== At3g02760 Histidine--tRNA ligase, cytoplasmic in Arabidopsis thaliana [F4IYF8] ==

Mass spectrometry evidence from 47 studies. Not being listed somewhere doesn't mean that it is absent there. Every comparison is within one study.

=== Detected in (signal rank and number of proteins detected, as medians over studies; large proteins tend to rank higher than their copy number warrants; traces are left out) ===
- leaf epidermis: no. 710 of 3700 (1 study)
- root: no. 960 of 5700 (6 studies, 570 to 1300)
- leaf epidermis (Arabidopsis thaliana with Fusarium graminearum): no. 780 of 3600 (1 study)
- cell suspension culture: no. 970 of 4800 (1 study)
- seed: no. 1300 of 7800 (1 study)
- mature pollen: no. 1000 of 3700 (1 study)
- seedling: no. 1100 of 4200 (16 studies, middle half 860 to 1500)
- shoot: no. 1200 of 4400 (5 studies, 870 to 1400)
- whole plant: no. 1300 of 4600 (5 studies, 920 to 2200)
- cultured cells: no. 1200 of 3500 (3 studies, 820 to 1600)
- leaf: no. 1400 of 3200 (4 studies, 1300 to 1500)
- rosette: no. 1600 of 3800 (3 studies, 1300 to 1700)
- seedling (Arabidopsis thaliana with Actinacidiphila cocklensis): no. 1400 of 2400 (1 study)
- seedling (Arabidopsis thaliana with Actinacidiphila bryophytorum): no. 1500 of 2400 (1 study)
- dry seed: no. 1700 of 2800 (1 study)

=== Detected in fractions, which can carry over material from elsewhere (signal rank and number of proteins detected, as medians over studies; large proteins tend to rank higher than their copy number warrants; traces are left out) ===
- cell suspension culture, soluble fraction: no. 600 of 6000 (1 study)
- seed, polysomes: no. 670 of 6400 (1 study)
- cotyledon, soluble fraction: no. 360 of 1800 (1 study)
- seed, monosomes: no. 1300 of 6300 (1 study)

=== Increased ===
- pNHP2 line vs wild type — leaves of 28-day-old Arabidopsis thaliana plants — 1.6× (n=3)

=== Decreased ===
- 72 h vs 48 h after imbibition — seeds of Arabidopsis thaliana Col-0 — 2.7× (n=3)
- carbon starvation vs control with carbon — Arabidopsis thaliana Col-0 plants — 2.8× (n=4)
- nitrogen starvation vs control with nitrogen — Arabidopsis thaliana Col-0 plants — 2.8× (n=4)
- nitrogen starvation vs control with nitrogen, in atg7 knockout — Arabidopsis thaliana plants — 2.8× (n=4)
- nitrogen starvation vs control with nitrogen, in atg8 nine-gene mutant — Arabidopsis thaliana plants — 1.9× (n=4)

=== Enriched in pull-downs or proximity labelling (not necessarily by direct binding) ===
- AtGRP7 RNA bait pull-down vs empty beads — AtGRP7 RNA-bait pull-downs from nuclear protein extract of Arabidopsis thaliana seedlings vs empty-bead pull-downs from nuclear protein extract of Arabidopsis thaliana seedlings — 2.3× (n=4)